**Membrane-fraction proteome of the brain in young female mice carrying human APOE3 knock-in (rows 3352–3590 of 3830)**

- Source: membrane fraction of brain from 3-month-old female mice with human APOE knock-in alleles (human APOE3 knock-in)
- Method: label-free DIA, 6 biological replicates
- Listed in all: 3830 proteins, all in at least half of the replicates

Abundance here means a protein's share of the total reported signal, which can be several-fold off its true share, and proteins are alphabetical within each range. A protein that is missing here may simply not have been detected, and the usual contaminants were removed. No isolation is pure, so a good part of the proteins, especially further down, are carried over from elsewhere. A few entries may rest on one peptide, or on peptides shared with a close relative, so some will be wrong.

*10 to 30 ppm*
{"Gene name": "Acss1", "Name": "Acetyl-coenzyme A synthetase 2-like, mitochondrial", "Known location": "mitochondrion"}
{"Gene name": "Adcy3", "Name": "Adenylate cyclase type 3", "Known location": "cell membrane and cell projection"}
{"Gene name": "Ankfy1", "Name": "Rabankyrin-5", "Known location": "cytoplasm and endosome membrane"}
{"Gene name": "Armcx3", "Name": "Armadillo repeat-containing X-linked protein 3", "Known location": "mitochondrion and cytoplasm"}
{"Gene name": "Arsa", "Name": "Arylsulfatase A", "Known location": "endoplasmic reticulum and lysosome"}
{"Gene name": "Asphd2", "Name": "Aspartate beta-hydroxylase domain-containing protein 2", "Known location": "membrane"}
{"Gene name": "Atox1", "Name": "Copper transport protein ATOX1", "Known location": ""}
{"Gene name": "Atp8a2", "Name": "Phospholipid-transporting ATPase IB", "Known location": "membrane and Golgi"}
{"Gene name": "Bcas2", "Name": "Pre-mRNA-splicing factor SPF27", "Known location": "nucleus and nucleolus"}
{"Gene name": "Braf", "Name": "Serine/threonine-protein kinase B-raf", "Known location": "nucleus and cytoplasm"}
{"Gene name": "Camk2n1", "Name": "Calcium/calmodulin-dependent protein kinase II inhibitor 1", "Known location": "synapse and cell projection"}
{"Gene name": "Camlg", "Name": "Guided entry of tail-anchored proteins factor CAMLG", "Known location": "endoplasmic reticulum"}
{"Gene name": "Clcc1", "Name": "Chloride channel CLIC-like protein 1", "Known location": "endoplasmic reticulum"}
{"Gene name": "Cnpy3", "Name": "Protein canopy homolog 3", "Known location": "endoplasmic reticulum"}
{"Gene name": "Coa3", "Name": "Cytochrome c oxidase assembly factor 3 homolog, mitochondrial", "Known location": "mitochondrion"}
{"Gene name": "Col11a1", "Name": "Collagen alpha-1(XI) chain", "Known location": "secreted and extracellular space"}
{"Gene name": "Cox20", "Name": "Cytochrome c oxidase assembly protein COX20, mitochondrial", "Known location": "mitochondrion"}
{"Gene name": "Cspg4", "Name": "Chondroitin sulfate proteoglycan 4", "Known location": "cell membrane and apical cell membrane"}
{"Gene name": "Cul2", "Name": "Cullin-2", "Known location": "nucleus"}
{"Gene name": "Cul4b", "Name": "Cullin-4B", "Known location": "cytoplasm and nucleus"}
{"Gene name": "Dact3", "Name": "Dapper homolog 3", "Known location": ""}
{"Gene name": "Dcc", "Name": "Netrin receptor DCC", "Known location": "membrane"}
{"Gene name": "Dtymk", "Name": "Thymidylate kinase", "Known location": ""}
{"Gene name": "Efnb1", "Name": "Ephrin-B1", "Known location": "cell membrane and membrane raft"}
{"Gene name": "Eif4g3", "Name": "Eukaryotic translation initiation factor 4 gamma 3", "Known location": ""}
{"Gene name": "Erbin", "Name": "Erbin", "Known location": "cell junction and hemidesmosome"}
{"Gene name": "Fam81a", "Name": "Protein FAM81A", "Known location": "postsynaptic density and cytoplasm"}
{"Gene name": "Flad1", "Name": "FAD synthase", "Known location": "cytoplasm"}
{"Gene name": "Gclm", "Name": "Glutamate--cysteine ligase regulatory subunit", "Known location": ""}
{"Gene name": "Gjc2", "Name": "Gap junction gamma-2 protein", "Known location": "cell membrane and cell junction"}
{"Gene name": "Gnb3", "Name": "Guanine nucleotide-binding protein G(I)/G(S)/G(T) subunit beta-3", "Known location": ""}
{"Gene name": "Golga3", "Name": "Golgin subfamily A member 3", "Known location": "cytoplasm and Golgi"}
{"Gene name": "Gpc5", "Name": "Glypican-5", "Known location": "cell membrane and secreted"}
{"Gene name": "Grk6", "Name": "G protein-coupled receptor kinase 6", "Known location": "membrane"}
{"Gene name": "Heph", "Name": "Hephaestin", "Known location": "basolateral cell membrane"}
{"Gene name": "Hhatl", "Name": "Protein-cysteine N-palmitoyltransferase HHAT-like protein", "Known location": "endoplasmic reticulum"}
{"Gene name": "Ipo4", "Name": "Importin-4", "Known location": "cytoplasm and nucleus"}
{"Gene name": "Iqgap2", "Name": "Ras GTPase-activating-like protein IQGAP2", "Known location": ""}
{"Gene name": "Islr2", "Name": "Immunoglobulin superfamily containing leucine-rich repeat protein 2", "Known location": "cell membrane"}
{"Gene name": "Isoc1", "Name": "Isochorismatase domain-containing protein 1", "Known location": ""}
{"Gene name": "Isyna1", "Name": "Inositol-3-phosphate synthase 1", "Known location": "cytoplasm"}
{"Gene name": "Kcnc2", "Name": "Voltage-gated potassium channel KCNC2", "Known location": "cell membrane and membrane"}
{"Gene name": "Kcnq3", "Name": "Potassium voltage-gated channel subfamily KQT member 3", "Known location": "cell membrane"}
{"Gene name": "Kif3a", "Name": "Kinesin-like protein KIF3A", "Known location": "cytoplasm and cytoskeleton"}
{"Gene name": "Kif3b", "Name": "Kinesin-like protein KIF3B", "Known location": "cytoplasm and cytoskeleton"}
{"Gene name": "Lamp5", "Name": "Lysosome-associated membrane glycoprotein 5", "Known location": "cytoplasmic vesicle membrane and cell membrane"}
{"Gene name": "Lclat1", "Name": "Lysocardiolipin acyltransferase 1", "Known location": "endoplasmic reticulum"}
{"Gene name": "Lmf1", "Name": "Lipase maturation factor 1", "Known location": "endoplasmic reticulum"}
{"Gene name": "Lpcat1", "Name": "Lysophosphatidylcholine acyltransferase 1", "Known location": "endoplasmic reticulum and Golgi"}
{"Gene name": "Lrfn4", "Name": "Leucine-rich repeat and fibronectin type-III domain-containing protein 4", "Known location": "membrane"}
{"Gene name": "Lypd1", "Name": "Ly6/PLAUR domain-containing protein 1", "Known location": "cell membrane"}
{"Gene name": "Mrpl19", "Name": "Large ribosomal subunit protein bL19m", "Known location": "mitochondrion"}
{"Gene name": "Mrpl20", "Name": "Large ribosomal subunit protein bL20m", "Known location": "mitochondrion"}
{"Gene name": "Mrpl33", "Name": "Large ribosomal subunit protein bL33m", "Known location": "mitochondrion"}
{"Gene name": "Mrpl9", "Name": "Large ribosomal subunit protein bL9m", "Known location": "mitochondrion"}
{"Gene name": "Mrps11", "Name": "Small ribosomal subunit protein uS11m", "Known location": "mitochondrion"}
{"Gene name": "Mtus2", "Name": "Microtubule-associated tumor suppressor candidate 2 homolog", "Known location": "cytoplasm and cytoskeleton"}
{"Gene name": "Naa30", "Name": "N-alpha-acetyltransferase 30", "Known location": "cytoplasm and nucleus"}
{"Gene name": "Ndufb2", "Name": "NADH dehydrogenase [ubiquinone] 1 beta subcomplex subunit 2, mitochondrial", "Known location": "mitochondrion"}
{"Gene name": "Nrp1", "Name": "Neuropilin-1", "Known location": "mitochondrion and cell membrane"}
{"Gene name": "Nup214", "Name": "Nuclear pore complex protein Nup214", "Known location": "nucleus and nuclear pore complex"}
{"Gene name": "Pdlim1", "Name": "PDZ and LIM domain protein 1", "Known location": "cytoplasm and cytoskeleton"}
{"Gene name": "Pex19", "Name": "Peroxisomal biogenesis factor 19", "Known location": "cytoplasm and peroxisome"}
{"Gene name": "Pi4k2a", "Name": "Phosphatidylinositol 4-kinase type 2-alpha", "Known location": "Golgi and membrane raft"}
{"Gene name": "Pisd", "Name": "Phosphatidylserine decarboxylase proenzyme, mitochondrial", "Known location": "mitochondrion and cytoplasm"}
{"Gene name": "Plxnd1", "Name": "Plexin-D1", "Known location": "cell membrane and cell projection"}
{"Gene name": "Pnpt1", "Name": "Polyribonucleotide nucleotidyltransferase 1, mitochondrial", "Known location": "cytoplasm and mitochondrion"}
{"Gene name": "Poldip2", "Name": "Polymerase delta-interacting protein 2", "Known location": "mitochondrion and nucleus"}
{"Gene name": "Prex1", "Name": "Phosphatidylinositol 3,4,5-trisphosphate-dependent Rac exchanger 1 protein", "Known location": "cytoplasm and cytosol"}
{"Gene name": "Prpsap1", "Name": "Phosphoribosyl pyrophosphate synthase-associated protein 1", "Known location": ""}
{"Gene name": "Rars2", "Name": "Probable arginine--tRNA ligase, mitochondrial", "Known location": "mitochondrion"}
{"Gene name": "Rbfox3", "Name": "RNA binding protein fox-1 homolog 3", "Known location": "nucleus and cytoplasm"}
{"Gene name": "Rgs10", "Name": "Regulator of G-protein signaling 10", "Known location": "cytoplasm and cytosol"}
{"Gene name": "Riox1", "Name": "Ribosomal oxygenase 1", "Known location": "nucleus and nucleolus"}
{"Gene name": "Rpl35", "Name": "Large ribosomal subunit protein uL29", "Known location": "cytoplasm"}
{"Gene name": "Rps5", "Name": "Small ribosomal subunit protein uS7", "Known location": "cytoplasm and nucleus"}
{"Gene name": "Sap18", "Name": "Histone deacetylase complex subunit SAP18", "Known location": "nucleus and cytoplasm"}
{"Gene name": "Sash1", "Name": "SAM and SH3 domain-containing protein 1", "Known location": "cytoplasm"}
{"Gene name": "Scrib", "Name": "Protein scribble homolog", "Known location": "cell membrane and cell junction"}
{"Gene name": "Sdc4", "Name": "Syndecan-4", "Known location": "membrane and secreted"}
{"Gene name": "Sec11c", "Name": "Signal peptidase complex catalytic subunit SEC11C", "Known location": "endoplasmic reticulum"}
{"Gene name": "Serinc1", "Name": "Serine incorporator 1", "Known location": "endoplasmic reticulum"}
{"Gene name": "Sh2d3c", "Name": "SH2 domain-containing protein 3C", "Known location": "cytoplasm and cell membrane"}
{"Gene name": "Shfl", "Name": "Shiftless antiviral inhibitor of ribosomal frameshifting protein homolog", "Known location": "cytoplasm and nucleus"}
{"Gene name": "Slc4a7", "Name": "Sodium bicarbonate cotransporter 3", "Known location": "basolateral cell membrane and apical cell membrane"}
{"Gene name": "Sorbs3", "Name": "Vinexin", "Known location": "cell junction and focal adhesion"}
{"Gene name": "Sos1", "Name": "Son of sevenless homolog 1", "Known location": ""}
{"Gene name": "Stx18", "Name": "Syntaxin-18", "Known location": "endoplasmic reticulum and Golgi"}
{"Gene name": "Tbl1xr1", "Name": "F-box-like/WD repeat-containing protein TBL1XR1", "Known location": "nucleus"}
{"Gene name": "Tbr1", "Name": "T-box brain protein 1", "Known location": "nucleus"}
{"Gene name": "Tchhl1", "Name": "Trichohyalin-like protein 1", "Known location": ""}
{"Gene name": "Thsd7a", "Name": "Thrombospondin type-1 domain-containing protein 7A", "Known location": "cell membrane and cell projection"}
{"Gene name": "Tmed5", "Name": "Transmembrane emp24 domain-containing protein 5", "Known location": "endoplasmic reticulum and Golgi"}
{"Gene name": "Tmem266", "Name": "Transmembrane protein 266", "Known location": "cell projection and dendrite"}
{"Gene name": "Tmem63c", "Name": "Osmosensitive cation channel TMEM63C", "Known location": "endoplasmic reticulum and cell membrane"}
{"Gene name": "Trappc1", "Name": "Trafficking protein particle complex subunit 1", "Known location": "Golgi and endoplasmic reticulum"}
{"Gene name": "Tsnax", "Name": "Translin-associated protein X", "Known location": "cytoplasm and perinuclear region"}
{"Gene name": "Ttc17", "Name": "Tetratricopeptide repeat protein 17", "Known location": "cytoplasm and cell membrane"}
{"Gene name": "Tubgcp3", "Name": "Gamma-tubulin complex component 3", "Known location": "cytoplasm and cytoskeleton"}
{"Gene name": "Tubgcp6", "Name": "Gamma-tubulin complex component 6", "Known location": "cytoplasm and cytoskeleton"}
{"Gene name": "Uba6", "Name": "Ubiquitin-like modifier-activating enzyme 6", "Known location": ""}
{"Gene name": "Ube3c", "Name": "Ubiquitin-protein ligase E3C", "Known location": ""}
{"Gene name": "Ucp3", "Name": "Putative mitochondrial transporter UCP3", "Known location": "mitochondrion"}
{"Gene name": "Vbp1", "Name": "Prefoldin subunit 3", "Known location": "cytoplasm and nucleus"}
{"Gene name": "Vipas39", "Name": "Spermatogenesis-defective protein 39 homolog", "Known location": "cytoplasm and cytoplasmic vesicle"}
{"Gene name": "Wdr26", "Name": "WD repeat-containing protein 26", "Known location": "cytoplasm and nucleus"}
{"Gene name": "Wwc1", "Name": "Protein KIBRA", "Known location": "cytoplasm and perinuclear region"}
{"Gene name": "Zw10", "Name": "Centromere/kinetochore protein zw10 homolog", "Known location": "cytoplasm and endoplasmic reticulum"}

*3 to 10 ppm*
{"Gene": "Abca7", "Name": "ATP-binding cassette sub-family A member 7", "Known location": "cell membrane and Golgi"}
{"Gene": "Abcb11", "Name": "Bile salt export pump", "Known location": "apical cell membrane and recycling endosome membrane"}
{"Gene": "Abraxas2", "Name": "BRISC complex subunit Abraxas 2", "Known location": "cytoplasm and nucleus"}
{"Gene": "Acbd6", "Name": "Acyl-CoA-binding domain-containing protein 6", "Known location": "cytoplasm and nucleus"}
{"Gene": "Acss2", "Name": "Acetyl-coenzyme A synthetase, cytoplasmic", "Known location": "cytoplasm and cytosol"}
{"Gene": "Ahctf1", "Name": "Protein ELYS", "Known location": "chromosome and centromere"}
{"Gene": "Ano10", "Name": "Anoctamin-10", "Known location": "cell membrane"}
{"Gene": "Anp32e", "Name": "Acidic leucine-rich nuclear phosphoprotein 32 family member E", "Known location": "cytoplasm and nucleus"}
{"Gene": "Apba1", "Name": "Amyloid-beta A4 precursor protein-binding family A member 1", "Known location": "cytoplasm and perinuclear region"}
{"Gene": "Apeh", "Name": "Acylamino-acid-releasing enzyme", "Known location": "cytoplasm"}
{"Gene": "Apoa1", "Name": "Apolipoprotein A-I", "Known location": "secreted"}
{"Gene": "Arfgef1", "Name": "Brefeldin A-inhibited guanine nucleotide-exchange protein 1", "Known location": "cytoplasm and perinuclear region"}
{"Gene": "Arpp19", "Name": "cAMP-regulated phosphoprotein 19", "Known location": "cytoplasm"}
{"Gene": "Atrn", "Name": "Attractin", "Known location": "cell membrane"}
{"Gene": "Baz1b", "Name": "Tyrosine-protein kinase BAZ1B", "Known location": "nucleus"}
{"Gene": "Bcar1", "Name": "Breast cancer anti-estrogen resistance protein 1", "Known location": "cell junction and focal adhesion"}
{"Gene": "Becn1", "Name": "Beclin-1", "Known location": "cytoplasm and Golgi"}
{"Gene": "Bgn", "Name": "Biglycan", "Known location": "secreted and extracellular space"}
{"Gene": "Ccz1", "Name": "Vacuolar fusion protein CCZ1 homolog", "Known location": "lysosome"}
{"Gene": "Celf4", "Name": "CUGBP Elav-like family member 4", "Known location": "nucleus and cytoplasm"}
{"Gene": "Chchd1", "Name": "Small ribosomal subunit protein mS37", "Known location": "mitochondrion and nucleus"}
{"Gene": "Chrm2", "Name": "Muscarinic acetylcholine receptor M2", "Known location": "cell membrane and postsynaptic cell membrane"}
{"Gene": "Ciao2b", "Name": "Cytosolic iron-sulfur assembly component 2B", "Known location": "nucleus and cytoplasm"}
{"Gene": "Clstn3", "Name": "Calsyntenin-3", "Known location": "postsynaptic cell membrane and endoplasmic reticulum"}
{"Gene": "Cnnm3", "Name": "Metal transporter CNNM3", "Known location": "cell membrane"}
{"Gene": "Cntnap5a", "Name": "Contactin-associated protein like 5-1", "Known location": "membrane"}
{"Gene": "Cox7a1", "Name": "Cytochrome c oxidase subunit 7A1, mitochondrial", "Known location": "mitochondrion"}
{"Gene": "Cpsf1", "Name": "Cleavage and polyadenylation specificity factor subunit 1", "Known location": "nucleus and nucleoplasm"}
{"Gene": "Creld1", "Name": "Protein disulfide isomerase Creld1", "Known location": "membrane"}
{"Gene": "Cryz", "Name": "Quinone oxidoreductase", "Known location": "cytoplasm"}
{"Gene": "Ctif", "Name": "CBP80/20-dependent translation initiation factor", "Known location": "cytoplasm and perinuclear region"}
{"Gene": "Ddi2", "Name": "Protein DDI1 homolog 2", "Known location": "cytoplasm and cytosol"}
{"Gene": "Ddx50", "Name": "ATP-dependent RNA helicase DDX50", "Known location": "nucleus and nucleolus"}
{"Gene": "Denr", "Name": "Density-regulated protein", "Known location": "cytoplasm"}
{"Gene": "Dgkq", "Name": "Diacylglycerol kinase theta", "Known location": "cytoplasm and cytosol"}
{"Gene": "Dmac1", "Name": "Distal membrane-arm assembly complex protein 1", "Known location": "mitochondrion"}
{"Gene": "Dnajc7", "Name": "DnaJ homolog subfamily C member 7", "Known location": "cytoplasm and nucleus"}
{"Gene": "Dync2h1", "Name": "Cytoplasmic dynein 2 heavy chain 1", "Known location": "cytoplasm and cytoskeleton"}
{"Gene": "Egfr", "Name": "Epidermal growth factor receptor", "Known location": "cell membrane and endoplasmic reticulum"}
{"Gene": "Ehbp1", "Name": "EH domain-binding protein 1", "Known location": "cytoplasm and membrane"}
{"Gene": "Enpep", "Name": "Glutamyl aminopeptidase", "Known location": "cell membrane"}
{"Gene": "Ergic3", "Name": "Endoplasmic reticulum-Golgi intermediate compartment protein 3", "Known location": "endoplasmic reticulum and Golgi"}
{"Gene": "Exd2", "Name": "Exonuclease 3'-5' domain-containing protein 2", "Known location": "mitochondrion and nucleus"}
{"Gene": "Fads2", "Name": "Acyl-CoA 6-desaturase", "Known location": "endoplasmic reticulum"}
{"Gene": "Fnta", "Name": "Protein farnesyltransferase/geranylgeranyltransferase type-1 subunit alpha", "Known location": ""}
{"Gene": "Frmd8", "Name": "FERM domain-containing protein 8", "Known location": "cytoplasm and cytosol"}
{"Gene": "Fsd1l", "Name": "FSD1-like protein", "Known location": ""}
{"Gene": "Fxn", "Name": "Frataxin, mitochondrial", "Known location": "mitochondrion and cytoplasm"}
{"Gene": "Gbe1", "Name": "1,4-alpha-glucan-branching enzyme", "Known location": ""}
{"Gene": "Gcat", "Name": "2-amino-3-ketobutyrate coenzyme A ligase, mitochondrial", "Known location": "mitochondrion and nucleus"}
{"Gene": "Gjb6", "Name": "Gap junction beta-6 protein", "Known location": "cell membrane and cell junction"}
{"Gene": "Golga2", "Name": "Golgin subfamily A member 2", "Known location": "Golgi and endoplasmic reticulum"}
{"Gene": "Gyg1", "Name": "Glycogenin-1", "Known location": "cytoplasm and nucleus"}
{"Gene": "H3-5", "Name": "Histone H3.3C", "Known location": "nucleus and chromosome"}
{"Gene": "Hars1", "Name": "Histidine--tRNA ligase, cytoplasmic", "Known location": "cytoplasm"}
{"Gene": "Heatr5b", "Name": "HEAT repeat-containing protein 5B", "Known location": "cytoplasm and perinuclear region"}
{"Gene": "Hscb", "Name": "Iron-sulfur cluster co-chaperone protein HscB", "Known location": "cytoplasm and mitochondrion"}
{"Gene": "Igsf9b", "Name": "Protein turtle homolog B", "Known location": "cell membrane and postsynaptic cell membrane"}
{"Gene": "Ikbkb", "Name": "Inhibitor of nuclear factor kappa-B kinase subunit beta", "Known location": "cytoplasm and nucleus"}
{"Gene": "Ints3", "Name": "Integrator complex subunit 3", "Known location": "nucleus and cytoplasm"}
{"Gene": "Ipcef1", "Name": "Interactor protein for cytohesin exchange factors 1", "Known location": "cytoplasm and cell membrane"}
{"Gene": "Itgam", "Name": "Integrin alpha-M", "Known location": "cell membrane and membrane raft"}
{"Gene": "Jpt1", "Name": "Jupiter microtubule associated homolog 1", "Known location": "nucleus and cytoplasm"}
{"Gene": "Kiaa0319l", "Name": "Dyslexia-associated protein KIAA0319-like protein", "Known location": "cytoplasmic granule membrane and Golgi"}
{"Gene": "Klc4", "Name": "Kinesin light chain 4", "Known location": "cytoplasm and cytoskeleton"}
{"Gene": "Krit1", "Name": "Krev interaction trapped protein 1", "Known location": "cytoplasm and cytoskeleton"}
{"Gene": "Lman2l", "Name": "VIP36-like protein", "Known location": "endoplasmic reticulum and Golgi"}
{"Gene": "Lmbrd1", "Name": "Lysosomal cobalamin transport escort protein LMBD1", "Known location": "endoplasmic reticulum and lysosome"}
{"Gene": "Lpp", "Name": "Lipoma-preferred partner homolog", "Known location": "nucleus and cytoplasm"}
{"Gene": "Lrrc36", "Name": "Leucine-rich repeat-containing protein 36", "Known location": ""}
{"Gene": "Lrrc8c", "Name": "Volume-regulated anion channel subunit LRRC8C", "Known location": "cell membrane and endoplasmic reticulum"}
{"Gene": "Luc7l", "Name": "Putative RNA-binding protein Luc7-like 1", "Known location": ""}
{"Gene": "Lzts1", "Name": "Leucine zipper putative tumor suppressor 1", "Known location": "cytoplasm and cell membrane"}
{"Gene": "Lzts3", "Name": "Leucine zipper putative tumor suppressor 3", "Known location": "synapse and postsynaptic density"}
{"Gene": "Macrod2", "Name": "ADP-ribose glycohydrolase MACROD2", "Known location": "nucleus"}
{"Gene": "Mbd3", "Name": "Methyl-CpG-binding domain protein 3", "Known location": "nucleus and chromosome"}
{"Gene": "Mrpl28", "Name": "Large ribosomal subunit protein bL28m", "Known location": "mitochondrion"}
{"Gene": "Mrps18a", "Name": "Large ribosomal subunit protein mL66", "Known location": "mitochondrion"}
{"Gene": "Mtatp6", "Name": "ATP synthase F(0) complex subunit a", "Known location": "mitochondrion"}
{"Gene": "Mterf2", "Name": "Transcription termination factor 2, mitochondrial", "Known location": "mitochondrion"}
{"Gene": "Mul1", "Name": "Mitochondrial ubiquitin ligase activator of NFKB 1", "Known location": "mitochondrion and peroxisome"}
{"Gene": "Myh1", "Name": "Myosin-1", "Known location": "cytoplasm and myofibril"}
{"Gene": "Nrbp1", "Name": "Nuclear receptor-binding protein", "Known location": "cytoplasm and cell cortex"}
{"Gene": "Nt5c3a", "Name": "Cytosolic 5'-nucleotidase 3A", "Known location": "cytoplasm"}
{"Gene": "Nup35", "Name": "Nucleoporin NUP35", "Known location": "nucleus and nuclear pore complex"}
{"Gene": "Ocrl", "Name": "Inositol polyphosphate 5-phosphatase OCRL", "Known location": "cytoplasmic vesicle and phagosome membrane"}
{"Gene": "Odr4", "Name": "Protein odr-4 homolog", "Known location": "membrane"}
{"Gene": "Olfm3", "Name": "Noelin-3", "Known location": "secreted and synapse"}
{"Gene": "P0C913", "Name": "Overexpressed in colon carcinoma 1 protein homolog", "Known location": ""}
{"Gene": "Pak2", "Name": "Serine/threonine-protein kinase PAK 2", "Known location": "cytoplasm and nucleus"}
{"Gene": "Pde8b", "Name": "High affinity cAMP-specific and IBMX-insensitive 3',5'-cyclic phosphodiesterase 8B", "Known location": ""}
{"Gene": "Pex11b", "Name": "Peroxisomal membrane protein 11B", "Known location": "peroxisome"}
{"Gene": "Pgm3", "Name": "Phosphoacetylglucosamine mutase", "Known location": ""}
{"Gene": "Ppif", "Name": "Peptidyl-prolyl cis-trans isomerase F, mitochondrial", "Known location": "mitochondrion"}
{"Gene": "Ppp1r12b", "Name": "Protein phosphatase 1 regulatory subunit 12B", "Known location": "cytoplasm and cytoskeleton"}
{"Gene": "Ppp4r4", "Name": "Serine/threonine-protein phosphatase 4 regulatory subunit 4", "Known location": "cytoplasm"}
{"Gene": "Ptpn9", "Name": "Tyrosine-protein phosphatase non-receptor type 9", "Known location": "cytoplasm"}
{"Gene": "Rab33a", "Name": "Ras-related protein Rab-33A", "Known location": "cell membrane"}
{"Gene": "Rilpl1", "Name": "RILP-like protein 1", "Known location": "cytoplasm and cytosol"}
{"Gene": "Rnf214", "Name": "RING finger protein 214", "Known location": ""}
{"Gene": "Rpl37a", "Name": "Large ribosomal subunit protein eL43", "Known location": "cytoplasm"}
{"Gene": "Rpl3l", "Name": "Large ribosomal subunit protein uL3-like", "Known location": ""}
{"Gene": "Rtp2", "Name": "Receptor-transporting protein 2", "Known location": "cell membrane"}
{"Gene": "S1pr5", "Name": "Sphingosine 1-phosphate receptor 5", "Known location": "cell membrane"}
{"Gene": "Sdf2", "Name": "Stromal cell-derived factor 2", "Known location": "secreted"}
{"Gene": "Setd3", "Name": "Actin-histidine N-methyltransferase", "Known location": "cytoplasm and nucleus"}
{"Gene": "Shoc2", "Name": "Leucine-rich repeat protein SHOC-2", "Known location": "cytoplasm and nucleus"}
{"Gene": "Slc38a2", "Name": "Sodium-coupled neutral amino acid symporter 2", "Known location": "cell membrane"}
{"Gene": "Slc5a7", "Name": "High affinity choline transporter 1", "Known location": "presynaptic cell membrane and cell projection"}
{"Gene": "Smarcd3", "Name": "SWI/SNF-related matrix-associated actin-dependent regulator of chromatin subfamily D member 3", "Known location": "nucleus"}
{"Gene": "Sparc", "Name": "SPARC", "Known location": "secreted and extracellular space"}
{"Gene": "Sphk2", "Name": "Sphingosine kinase 2", "Known location": "lysosome and cytoplasm"}
{"Gene": "Stk11", "Name": "Serine/threonine-protein kinase STK11", "Known location": "nucleus and cytoplasm"}
{"Gene": "Stk25", "Name": "Serine/threonine-protein kinase 25", "Known location": "cytoplasm and Golgi"}
{"Gene": "Syt11", "Name": "Synaptotagmin-11", "Known location": "cytoplasmic vesicle membrane and perikaryon"}
{"Gene": "Tanc1", "Name": "Protein TANC1", "Known location": "postsynaptic density"}
{"Gene": "Tcof1", "Name": "Treacle protein", "Known location": "nucleus and nucleolus"}
{"Gene": "Tmem132a", "Name": "Transmembrane protein 132A", "Known location": "Golgi and endoplasmic reticulum"}
{"Gene": "Tmem175", "Name": "Endosomal/lysosomal proton channel TMEM175", "Known location": "endosome membrane and lysosome"}
{"Gene": "Tmem177", "Name": "Transmembrane protein 177", "Known location": "mitochondrion"}
{"Gene": "Tmem245", "Name": "Transmembrane protein 245", "Known location": "membrane"}
{"Gene": "Tnpo3", "Name": "Transportin-3", "Known location": "nucleus and cytoplasm"}
{"Gene": "Ttpal", "Name": "Alpha-tocopherol transfer protein-like", "Known location": ""}
{"Gene": "Ubac2", "Name": "Ubiquitin-associated domain-containing protein 2", "Known location": "endoplasmic reticulum"}
{"Gene": "Ubqln4", "Name": "Ubiquilin-4", "Known location": "nucleus and cytoplasm"}
{"Gene": "Usp30", "Name": "Ubiquitin carboxyl-terminal hydrolase 30", "Known location": "mitochondrion"}
{"Gene": "Usp9y", "Name": "Ubiquitin carboxyl-terminal hydrolase 9Y", "Known location": ""}
{"Gene": "Wdr81", "Name": "WD repeat-containing protein 81", "Known location": "early endosome membrane and late endosome membrane"}
{"Gene": "Wdr82", "Name": "WD repeat-containing protein 82", "Known location": "nucleus and chromosome"}
{"Gene": "Zbtb18", "Name": "Zinc finger and BTB domain-containing protein 18", "Known location": "nucleus"}
{"Gene": "Zc3h18", "Name": "Zinc finger CCCH domain-containing protein 18", "Known location": "nucleus"}